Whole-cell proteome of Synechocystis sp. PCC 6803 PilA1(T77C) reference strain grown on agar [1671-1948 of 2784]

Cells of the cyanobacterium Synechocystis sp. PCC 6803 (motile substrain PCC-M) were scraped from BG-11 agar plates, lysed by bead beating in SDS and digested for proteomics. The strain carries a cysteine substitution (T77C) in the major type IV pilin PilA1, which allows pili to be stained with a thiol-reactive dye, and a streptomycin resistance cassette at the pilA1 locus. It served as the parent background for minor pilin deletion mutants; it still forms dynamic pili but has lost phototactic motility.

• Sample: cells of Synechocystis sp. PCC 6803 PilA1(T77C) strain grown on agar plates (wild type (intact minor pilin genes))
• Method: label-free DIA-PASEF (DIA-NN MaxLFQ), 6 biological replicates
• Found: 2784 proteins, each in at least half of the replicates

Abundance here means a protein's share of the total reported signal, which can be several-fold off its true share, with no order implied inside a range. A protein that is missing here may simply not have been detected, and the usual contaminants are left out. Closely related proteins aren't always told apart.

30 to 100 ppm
gene_or_accession	protein
bioB	Biotin synthase
bioD	ATP-dependent dethiobiotin synthetase BioD
ccsB	Cytochrome c biogenesis protein CcsB
chlB	Light-independent protochlorophyllide reductase subunit B
chlN	Light-independent protochlorophyllide reductase subunit N
chr1_16254	
chr1_211568	
chr1_253927	
chr1_260970	
cimA	(R)-citramalate synthase
cofG	7,8-didemethyl-8-hydroxy-5-deazariboflavin synthase
cph2	Phytochrome-like protein cph2
cyp120	Putative cytochrome P450 120
dnaJ2	Chaperone protein DnaJ 2
ggt	Glutathione hydrolase proenzyme
gloB	Hydroxyacylglutathione hydrolase
glsA	Glutaminase
ispD	2-C-methyl-D-erythritol 4-phosphate cytidylyltransferase
lipA1	Lipoyl synthase 1
menG	2-phytyl-1,4-naphtoquinone methyltransferase
mnmE	tRNA modification GTPase MnmE
msrA2	Peptide methionine sulfoxide reductase MsrA 2
murA	UDP-N-acetylglucosamine 1-carboxyvinyltransferase
nadE	Glutamine-dependent NAD(+) synthetase
ndhE	NAD(P)H-quinone oxidoreductase subunit 4L
nhaS2	Na(+)/H(+) antiporter NhaS2
Norf7	
pca2_4_103	
proB	Glutamate 5-kinase
psysm_10543	
psysx_4457	
pta	Phosphate acetyltransferase
purE	N5-carboxyaminoimidazole ribonucleotide mutase
queE	7-carboxy-7-deazaguanine synthase
radA	DNA repair protein RadA
ribD	Riboflavin biosynthesis protein RibD
rimM	Ribosome maturation factor RimM
rimO	Ribosomal protein uS12 methylthiotransferase RimO
rlmN	Probable dual-specificity RNA methyltransferase RlmN
rsmG	Ribosomal RNA small subunit methyltransferase G
rsmI	Ribosomal RNA small subunit methyltransferase I
ruvA	Holliday junction branch migration complex subunit RuvA
sasA	Adaptive-response sensory kinase SasA
sfsA	Sugar fermentation stimulation protein homolog
sll0141	Sll0141 protein
sll0154	Putative gluconeogenesis factor
sll0166	
sll0175	Putative ORF1
sll0254	Sll0254 protein
sll0269	Sll0269 protein
sll0281	Sll0281 protein
sll0325	Sll0325 protein
sll0330	
sll0394	Sll0394 protein
sll0419	Sll0419 protein
sll0424	Sll0424 protein
sll0447	Sll0447 protein
sll0451	UPF0039 protein sll0451
sll0482	Sll0482 protein
sll0505	
sll0508	Sll0508 protein
sll0509	Ap-4-A phosphorylase II
sll0544	DNA polymerase III subunit delta
sll0563	Sll0563 protein
sll0565	Sll0565 protein
sll0574	
sll0595	Sll0595 protein
sll0615	GDT1-like protein sll0615
sll0625	Sll0625 protein
sll0640	Uncharacterized transporter sll0640
sll0647	Sll0647 protein
sll0659	Sll0659 protein
sll0662	Ferredoxin
sll0676	Sll0676 protein
sll0722	Sll0722 protein
sll0723	Sll0723 protein
sll0737	Sll0737 protein
sll0783	Sll0783 protein
sll0842	
sll0855	Sll0855 protein
sll0862	Sll0862 protein
sll0875	Uncharacterized membrane protein sll0875
sll0888	Sll0888 protein
sll0909	Sll0909 protein
sll0912	ABC transporter
sll0931	Sll0931 protein
sll0932	Sll0932 protein
sll0938	Aspartate transaminase
sll0981	Sll0981 protein
sll1005	Regulatory protein for beta-lactamase
sll1017	Putative ammonium transporter sll1017
sll1045	
sll1060	UPF0182 protein sll1060
sll1080	Sll1080 protein
sll1084	Sll1084 protein
sll1092	Sll1092 protein
sll1174	Sll1174 protein
sll1189	
sll1191	Sll1191 protein
sll1201	Sll1201 protein
sll1241	Sll1241 protein
sll1253	A-adding tRNA nucleotidyltransferase
sll1318	Sll1318 protein
sll1329	Monophosphatase
sll1374	Uncharacterized symporter sll1374
sll1387	Sll1387 protein
sll1405	Sll1405 protein
sll1424	Sll1424 protein
sll1429	Sll1429 protein
sll1455	Sll1455 protein
sll1486	Sll1486 protein
sll1489	Sll1489 protein
sll1500	UPF0284 protein sll1500
sll1512	Uncharacterized HTH-type transcriptional regulator sll1512
sll1524	Sll1524 protein
sll1531	Sll1531 protein
sll1534	Sll1534 protein
sll1563	Sll1563 protein
sll1601	Sll1601 protein
sll1613	Uncharacterized protein sll1613
sll1620	Sll1620 protein
sll1634	Sll1634 protein
sll1647	Sll1647 protein
sll1662	
sll1689	
sll1723	Sll1723 protein
sll1870	ABC transporter
sll1872	
sll1885	Sll1885 protein
sll1900	
sll1902	Sll1902 protein
sll1905	Circadian input-output histidine kinase CikA
sll1915	Sll1915 protein
sll1940	Sll1940 protein
sll1957	
sll1971	Sll1971 protein
sll5050	Sll5050 protein
sll6036	ParA family chromosome partitioning protein
sll7034	Sll7034 protein
sll7043	Uncharacterized protein
sll7062	CRISPR system ring nuclease SSO1393-like domain-containing protein
sll8001	Sll8001 protein
slr0016	Slr0016 protein
slr0031	Slr0031 protein
slr0056	
slr0150	
slr0152	Serine/threonine protein kinase
slr0192	Slr0192 protein
slr0199	Putative glutamine amidotransferase slr0199
slr0211	Slr0211 protein
slr0222	histidine kinase
slr0229	Uncharacterized oxidoreductase slr0229
slr0232	Uncharacterized membrane protein slr0232
slr0236	Slr0236 protein
slr0239	
slr0243	Slr0243 protein
slr0257	
slr0291	Slr0291 protein
slr0306	Slr0306 protein
slr0325	Slr0325 protein
slr0327	
slr0334	Slr0334 protein
slr0337	Slr0337 protein
slr0345	Slr0345 protein
slr0356	Slr0356 protein
slr0378	7-beta-(4-carbaxybutanamido)cephalosporanic acid acylase
slr0386	Slr0386 protein
slr0397	Slr0397 protein
slr0454	Cation or drug efflux system protein
slr0468	Slr0468 protein
slr0503	Ycf66-like protein
slr0541	Slr0541 protein
slr0580	Slr0580 protein
slr0586	Slr0586 protein
slr0596	Creatinine amidohydrolase
slr0656	Slr0656 protein
slr0658	Slr0658 protein
slr0688	Slr0688 protein
slr0697	Slr0697 protein
slr0753	Uncharacterized transporter slr0753
slr0769	Slr0769 protein
slr0771	Slr0771 protein
slr0804	
slr0864	ABC transporter
slr0878	Slr0878 protein
slr0903	Uncharacterized protein slr0903
slr0904	Slr0904 protein
slr0935	Slr0935 protein
slr0960	Slr0960 protein
slr0969	
slr0982	
slr0992	Putative tRNA (cytidine(34)-2'-O)-methyltransferase
slr1032	Slr1032 protein
slr1041	PatA subfamily
slr1047	
slr1056	Slr1056 protein
slr1070	Slr1070 protein
slr1077	Slr1077 protein
slr1085	Slr1085 protein
slr1095	Slr1095 protein
slr1115	Slr1115 protein
slr1169	Slr1169 protein
slr1183	Slr1183 protein
slr1189	Slr1189 protein
slr1202	
slr1210	Slr1210 protein
slr1219	
slr1230	Universal stress protein Slr1230
slr1235	Slr1235 protein
slr1287	Slr1287 protein
slr1306	Slr1306 protein
slr1383	Slr1383 protein
slr1397	Slr1397 protein
slr1419	Uncharacterized SufE-like protein slr1419
slr1420	D-ribulose kinase
slr1428	Slr1428 protein
slr1490	
slr1491	
slr1492	
slr1503	Slr1503 protein
slr1529	Nitrogen assimilation regulatory protein
slr1576	Slr1576 protein
slr1629	Uncharacterized RNA pseudouridine synthase slr1629
slr1644	Slr1644 protein
slr1664	Slr1664 protein
slr1670	Slr1670 protein
slr1673	Uncharacterized tRNA/rRNA methyltransferase slr1673
slr1677	Slr1677 protein
slr1681	Slr1681 protein
slr1699	Slr1699 protein
slr1762	Slr1762 protein
slr1771	Slr1771 protein
slr1803	
slr1805	histidine kinase
slr1811	Slr1811 protein
slr1820	Slr1820 protein
slr1846	Uncharacterized monothiol glutaredoxin ycf64-like
slr1880	Slr1880 protein
slr1888	Slr1888 protein
slr1896	Slr1896 protein
slr1907	Slr1907 protein
slr1915	Slr1915 protein
slr1919	Uncharacterized protein slr1919
slr1939	Slr1939 protein
slr1971	Slr1971 protein
slr1978	Slr1978 protein
slr2004	Slr2004 protein
slr2013	Slr2013 protein
slr2018	Slr2018 protein
slr2042	Uncharacterized protein slr2042
slr2052	Slr2052 protein
slr2053	Slr2053 protein
slr2101	Slr2101 protein
slr2122	Slr2122 protein
slr5023	Slr5023 protein
slr5058	Slr5058 protein
slr5127	Uncharacterized protein
slr6044	Slr6044 protein
slr6096	Slr6096 protein
slr6101	Slr6101 protein
slr7011	CRISPR-associated protein Csc3
slr7014	CRISPR-associated protein Cas6 C-terminal domain-containing protein
slr7080	CRISPR-associated protein Csx3
slr8015	ParA family plasmid partitioning protein
slr8022	Slr8022 protein
spoT	Probable guanosine-3',5'-bis(diphosphate) 3'-pyrophosphohydrolase
ssl0438	50S ribosomal protein L12 honologue
ssl1762	
ssr1527	Molybdopterin synthase sulfur carrier subunit
ssr1853	Ssr1853 protein
ssr3122	Uncharacterized protein ssr3122
ssr3532	Ssr3532 protein
ssr5106	Ssr5106 protein
ssr6048	Ssr6048 protein
tgt	Queuine tRNA-ribosyltransferase
trmB	tRNA (guanine-N(7)-)-methyltransferase
trpE2	Anthranilate synthase component I-like protein
ureD	Urease accessory protein UreD